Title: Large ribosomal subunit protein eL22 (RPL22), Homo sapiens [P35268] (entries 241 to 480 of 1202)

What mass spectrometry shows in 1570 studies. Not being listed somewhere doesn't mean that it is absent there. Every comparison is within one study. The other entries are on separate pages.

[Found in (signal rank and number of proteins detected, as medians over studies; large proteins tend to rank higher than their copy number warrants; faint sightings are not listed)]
H460 cells: #310 of 4800 (2 studies, 260 to 350)
OVCAR-3 cells: #380 of 7300 (3 studies, 180 to 700)
A549-ACE2 cells: #340 of 5700 (3 studies, 320 to 1900)
OMM2.5 cells: #260 of 3400 (1 study)
SK-MEL-28 cells: #380 of 7000 (2 studies, 160 to 590)
duodenum: #160 of 1300 (2 studies, 150 to 180)
bile duct: #240 of 2800 (2 studies, 180 to 300)
transplanted colon organoids: #310 of 4700 (1 study)
induced neurons: #350 of 5900 (5 studies, 250 to 2800)
peripheral blood leukemia cells: #340 of 5600 (3 studies, 340 to 360)
iPSC-derived cardiac cells: #380 of 6800 (1 study)
H1944 cells: #240 of 2700 (1 study)
T47D cells: #300 of 4300 (8 studies, middle half 180 to 1400)
LN-229 cells: #200 of 2000 (2 studies, 190 to 220)
HUVEC: #360 of 6000 (7 studies, 110 to 1400)
OECM-1 cells: #380 of 6700 (1 study)
SW620 cells: #330 of 5000 (6 studies, 55 to 570)
jejunal mucosa: #380 of 6400 (1 study)
epithelium overlying fibroblastic foci: #240 of 2500 (1 study)
MKN cells: #220 of 2200 (1 study)
CD34+ bone marrow cells: #300 of 4100 (1 study)
iPSC-derived microglia: #330 of 4800 (4 studies, 240 to 1300)
SH-SY5Y cells: #400 of 7100 (15 studies, middle half 220 to 580)
ovarian tumor: #410 of 7300 (3 studies, 310 to 530)
exocrine pancreas parenchyma: #240 of 2500 (1 study)
vertebra: #360 of 5700 (1 study)
HEK293T cells: #340 of 5100 (48 studies, middle half 190 to 650)
olfactory neuroepithelial cells: #260 of 2900 (1 study)
pancreatic stellate cells: #250 of 2600 (2 studies, 170 to 330)
breast tumor: #280 of 3200 (9 studies, middle half 220 to 460)
A549 cells (Homo sapiens with Influenza B virus): #360 of 5300 (1 study)
ovary: #290 of 3600 (2 studies, 280 to 300)
NCI-H1975 cells: #360 of 5500 (2 studies, 130 to 600)
lymph node: #220 of 2000 (1 study)
CD3+ T cells: #280 of 3100 (1 study)
germinal vesicle oocytes: #380 of 6000 (1 study)
KGN cells: #320 of 4100 (3 studies, 180 to 540)
DAOY cells: #380 of 5900 (2 studies, 52 to 710)
honeycomb cyst airway: #300 of 3500 (1 study)
B cells: #270 of 2900 (3 studies, 88 to 1200)
MRC-5 cells: #300 of 3500 (3 studies, 190 to 3100)
keratinocytes: #320 of 4000 (5 studies, 99 to 400)
neurons: #380 of 5800 (1 study)
U251 cells: #370 of 5400 (3 studies, 77 to 520)
H1688 cells: #240 of 2200 (1 study)
myotubes: #250 of 2500 (3 studies, 110 to 360)
menstrual blood-derived mesenchymal stem cells: #180 of 1300 (1 study)
WaGa cells (Homo sapiens with Merkel cell polyomavirus): #330 of 4200 (1 study)
IGROV1 cells: #370 of 5200 (1 study)
IMR-90 cells: #440 of 7500 (1 study)
CHLA-266 cells: #270 of 2700 (1 study)
double-positive cells: #390 of 5800 (1 study)
stem cell-derived islets: #350 of 4700 (1 study)
A549-ACE2 cells (Homo sapiens with Severe acute respiratory syndrome coronavirus 2): #390 of 5700 (3 studies, 390 to 1800)
mature monocyte-derived dendritic cells (Homo sapiens with human herpesvirus 1): #320 of 3800 (1 study)
iPSC-derived macrophages: #350 of 4500 (4 studies, 240 to 2000)
KYSE-270 cells: #470 of 8300 (1 study)
mature monocyte-derived dendritic cells: #320 of 3800 (1 study)
chronic lymphocytic leukemia cells: #320 of 3800 (3 studies, 180 to 1200)
small airway: #270 of 2600 (1 study)
RPE1 cells: #290 of 3000 (6 studies, 120 to 950)
iPSC-derived podocytes: #310 of 3400 (1 study)
patient-derived glioblastoma cells: #340 of 4100 (1 study)
monocyte-derived mature dendritic cells (Homo sapiens with Human alphaherpesvirus 1): #330 of 3900 (1 study)
cerebral organoids: #400 of 5700 (8 studies, middle half 230 to 710)
C1R cells: #250 of 2200 (1 study)
monocyte-derived mature dendritic cells: #340 of 3900 (1 study)
HL-60 cells: #370 of 4600 (6 studies, 11 to 2000)
iPSC-derived cardiomyocytes: #370 of 4600 (8 studies, middle half 260 to 530)
SUP-T1 cells: #280 of 2700 (2 studies, 63 to 500)
kidney organoids: #340 of 3800 (2 studies, 240 to 430)
cardiac organoids: #400 of 5200 (2 studies, 350 to 440)
diffuse intrinsic pontine glioma cells: #280 of 2600 (1 study)
gastric cancer cell lines: #470 of 7500 (1 study)
cultured adipocytes: #430 of 6000 (1 study)
PNT1A cells: #400 of 5300 (1 study)
OE33 cells: #410 of 5500 (1 study)
WM-266-4 cells: #280 of 2500 (1 study)
activated CD4+ T cells: #330 of 3400 (1 study)
prostate: #280 of 2500 (4 studies, 200 to 1600)
alveolar type 2 epithelial cells: #280 of 2600 (1 study)
2102Ep cells: #320 of 3200 (1 study)
BJ-5ta cells: #450 of 6400 (1 study)
SK-N-SH cells (Homo sapiens with Severe acute respiratory syndrome coronavirus 2): #380 of 4600 (1 study)
peripheral blood AML blasts: #420 of 5500 (1 study)
THP-1 cells (Homo sapiens with Semliki Forest virus): #400 of 4900 (1 study)
P12-ICHIKAWA cells: #330 of 3300 (1 study)
H226 cells: #320 of 3100 (1 study)
Burkitt lymphoma tumor: #400 of 4900 (1 study)
induced regulatory T cells: #340 of 3500 (1 study)
naive B cells: #330 of 3300 (2 studies, 83 to 580)
OVCAR-8 cells: #450 of 6000 (3 studies, 75 to 1200)
SU.86.86 cells: #520 of 7900 (1 study)
N/TERT keratinocytes: #400 of 4700 (1 study)
SKOV3-IP1 cells: #460 of 6300 (1 study)
U-937 cells: #410 of 4900 (7 studies, 180 to 1900)
iPSC-derived endothelial cells: #480 of 6700 (1 study)
293T cells (Homo sapiens with Severe acute respiratory syndrome coronavirus 2): #510 of 7600 (1 study)
anterior lens capsule: #430 of 5500 (1 study)
AMO-1 cells: #370 of 3900 (2 studies, 320 to 420)
A673 cells: #450 of 5900 (2 studies, 260 to 650)
WM989-A6-G3 cells: #99 of 280 (1 study)
SUIT-2 cells: #280 of 2300 (2 studies, 230 to 340)
OMM2.3 cells: #340 of 3300 (1 study)
DLD-1 cells: #360 of 3800 (9 studies, middle half 340 to 440)
293T cells: #430 of 5400 (2 studies, 340 to 520)
intervertebral disc (Homo sapiens with Mycobacterium tuberculosis): #220 of 1400 (1 study)
fibroblasts: #450 of 5700 (6 studies, 55 to 2900)
786-O cells: #260 of 1900 (2 studies, 220 to 300)
endometrial organoids: #190 of 1100 (1 study)
conventional CD4+ T cells: #330 of 3000 (1 study)
Huh7 cells (Homo sapiens with Severe acute respiratory syndrome coronavirus 2): #460 of 5900 (2 studies, 320 to 610)
H4 cells: #430 of 5100 (1 study)
MOLT-16 cells: #350 of 3400 (1 study)
thoracic aorta: #500 of 6800 (1 study)
A549 cells: #480 of 6200 (31 studies, middle half 210 to 670)
LUHMES cells: #420 of 4700 (2 studies, 96 to 740)
liver sinusoidal endothelial cells: #500 of 6800 (1 study)
ERα-CALUX cells: #420 of 4700 (1 study)
HMy2.C1R cells: #540 of 7700 (1 study)
primary hepatocytes: #430 of 4900 (3 studies, 420 to 510)
RH36 cells: #410 of 4300 (1 study)
CD8+ T cells: #300 of 2400 (4 studies, 78 to 590)
memory T cells: #470 of 5500 (1 study)
hTERT-BJ-5ta fibroblasts: #300 of 2300 (1 study)
RPTEC/TERT1 cells: #360 of 3300 (2 studies, 350 to 370)
AC16 cells (Homo sapiens with Severe acute respiratory syndrome coronavirus 2): #420 of 4400 (1 study)
SK-N-BE(2) cells (Homo sapiens with Human alphaherpesvirus 3): #470 of 5600 (1 study)
placenta barrier model: #530 of 7000 (1 study)
granulosa cells: #400 of 4000 (4 studies, 90 to 750)
DKFZ-BT40 cells: #480 of 5600 (1 study)
Caco-2 cells: #430 of 4500 (7 studies, 240 to 1100)
differentiated SH-SY5Y cells: #230 of 1300 (1 study)
Hs 766T cells: #320 of 2400 (2 studies, 260 to 370)
pancreatic cancer cells: #510 of 6300 (3 studies, 25 to 950)
naive T cells: #470 of 5400 (1 study)
low-density neutrophils: #370 of 3200 (1 study)
MDA-MB-231 cells: #420 of 4100 (38 studies, middle half 230 to 640)
mesenchymal stem cells: #450 of 4800 (4 studies, 43 to 1800)
THP-1 macrophages: #410 of 4000 (10 studies, middle half 190 to 680)
brainstem: #410 of 4000 (1 study)
CFPAC-1 cells: #300 of 2200 (2 studies, 260 to 340)
intracellular in epithelial cells (Pseudomonas aeruginosa with Homo sapiens): #420 of 4200 (1 study)
regulatory T cells: #360 of 3100 (1 study)
HFE145 cells: #320 of 2400 (1 study)
PeTa cells: #400 of 3700 (1 study)
NT2 cells: #520 of 6100 (2 studies, 440 to 600)
iPSC-derived neural stem cells: #260 of 1500 (1 study)
dental pulp stem cells: #440 of 4400 (1 study)
meningioma: #310 of 2100 (1 study)
PEER cells: #390 of 3400 (1 study)
alveoli: #250 of 1400 (1 study)
UT-7 cells: #510 of 5900 (1 study)
RPMI-8226 cells: #470 of 4900 (3 studies, 250 to 650)
SNU-475 cells: #220 of 1000 (1 study)
T-ALL cells: #470 of 4800 (2 studies, 440 to 490)
astrocytes (Homo sapiens with Human immunodeficiency virus 1 with Severe acute respiratory syndrome coronavirus 2): #510 of 5600 (1 study)
hepatic stellate cells: #550 of 6400 (1 study)
HFE cells: #280 of 1700 (1 study)
LS180 cells: #710 of 11000 (1 study)
HCT116 cells: #500 of 5300 (33 studies, middle half 300 to 750)
HPNE cells: #480 of 4900 (1 study)
Caki-2 cells: #310 of 2100 (2 studies, 190 to 440)
glioblastoma tumor: #380 of 3100 (1 study)
hepatic progenitor cells: #400 of 3400 (1 study)
bone marrow mesenchymal stem cells: #440 of 4000 (3 studies, 140 to 1600)
high-grade glioma: #410 of 3500 (2 studies, 320 to 490)
HPDE cells: #350 of 2500 (1 study)
KG-1 cells: #540 of 6000 (1 study)
endometrium: #440 of 4000 (1 study)
fibroblastic foci: #310 of 2000 (2 studies, 150 to 480)
esophagus: #370 of 2800 (6 studies, 96 to 1100)
LS1034 cells: #620 of 7900 (1 study)
Calu-3 cells: #600 of 7400 (2 studies, 130 to 1100)
SK-OV-3 cells: #410 of 3400 (6 studies, 240 to 990)
epidermis: #330 of 2200 (2 studies, 300 to 370)
U2OS cells: #500 of 5000 (19 studies, middle half 180 to 900)
SK-N-SH cells (Homo sapiens with West Nile virus): #400 of 3200 (1 study)
HPB-ALL cells: #400 of 3200 (1 study)
gingiva: #270 of 1400 (1 study)
tumor-associated macrophages: #480 of 4700 (2 studies, 400 to 570)
SIG-M5 cells: #540 of 5800 (1 study)
A549 cells (Homo sapiens with Influenza A virus): #600 of 7100 (4 studies, 260 to 1100)
2-cell embryo: #560 of 6100 (1 study)
colorectal tumor: #460 of 4000 (5 studies, 68 to 1300)
SK-N-SH cells (Homo sapiens with Japanese encephalitis virus): #410 of 3200 (1 study)
CD34+ hematopoietic stem/progenitor cells: #600 of 7000 (1 study)
bone marrow plasma cells: #510 of 4900 (2 studies, 210 to 810)
outer foreskin: #180 of 600 (1 study)
BxPC-3 cells: #350 of 2400 (1 study)
Mono-Mac-6 cells: #560 of 6000 (1 study)
colon organoids: #420 of 3300 (3 studies, 250 to 640)
PL45 cells: #370 of 2500 (1 study)
thymus: #410 of 3100 (1 study)
liver: #500 of 4700 (21 studies, middle half 360 to 750)
HFFF-TERT fibroblasts (Homo sapiens with human cytomegalovirus): #560 of 5800 (1 study)
aortic endothelial cells: #580 of 6100 (2 studies, 130 to 1000)
MO3.13 cells: #310 of 1700 (3 studies, 230 to 610)
A549 cells (Homo sapiens with Severe acute respiratory syndrome coronavirus 2): #480 of 4100 (4 studies, 140 to 920)
NT2-D1 cells: #520 of 4800 (1 study)
astrocytes (Homo sapiens with Severe acute respiratory syndrome coronavirus 2): #560 of 5600 (1 study)
SD-1 cells: #570 of 5700 (1 study)
medial ganglionic eminence: #210 of 760 (1 study)
myoblasts: #390 of 2700 (2 studies, 290 to 490)
bronchoalveolar lavage fluid: #520 of 4600 (1 study)
inner foreskin: #180 of 580 (1 study)
lung tumor: #520 of 4700 (5 studies, 74 to 2500)
cartilage chondrocytes: #420 of 3100 (1 study)
KCNR cells: #710 of 8700 (1 study)
NUGC cells: #360 of 2200 (1 study)
epidermal keratinocytes: #420 of 2900 (3 studies, 130 to 640)
KMS-34 cells: #520 of 4700 (1 study)
CCRF-CEM cells: #460 of 3600 (1 study)
EBC-1 cells: #540 of 5000 (2 studies, 190 to 900)
KG-1a cells: #600 of 6000 (1 study)
BT12 cells: #370 of 2400 (1 study)
pelvis bone marrow: #570 of 5500 (1 study)
KM12 cells: #580 of 5500 (2 studies, 120 to 1000)
HEL92.1.7 cells: #600 of 5800 (1 study)
triple-negative breast cancer cells: #370 of 2300 (1 study)
22Rv1 cells: #560 of 5100 (9 studies, middle half 270 to 880)
podocytes: #400 of 2700 (2 studies, 380 to 430)
OCI-AML2 cells: #570 of 5200 (2 studies, 220 to 910)
HPAF-II cells: #490 of 3800 (2 studies, 420 to 550)
neuroblastoma cells: #310 of 1600 (3 studies, 110 to 810)
HepaRG cells: #370 of 2200 (3 studies, 350 to 580)
AsPC-1 cells: #500 of 4000 (3 studies, 240 to 1600)
A431/CCKBR cells: #470 of 3500 (1 study)
pancreatic tumor stroma: #350 of 1900 (1 study)
bronchial epithelial cells: #480 of 3600 (2 studies, 230 to 740)
SaOS-2 cells: #590 of 5400 (2 studies, 400 to 780)
foreskin fibroblasts: #440 of 3000 (3 studies, 160 to 2000)
ascending colon: #390 of 2300 (1 study)
pelvis: #600 of 5400 (1 study)
colon: #540 of 4300 (9 studies, middle half 390 to 1200)
dermal lymphatic endothelial cells: #560 of 4600 (1 study)
myoblasts (Homo sapiens with Zika virus): #470 of 3300 (1 study)
pericytes (Homo sapiens with Severe acute respiratory syndrome coronavirus 2): #660 of 6500 (1 study)
pericytes: #660 of 6500 (1 study)
bone marrow-derived mesenchymal stromal cells: #210 of 650 (1 study)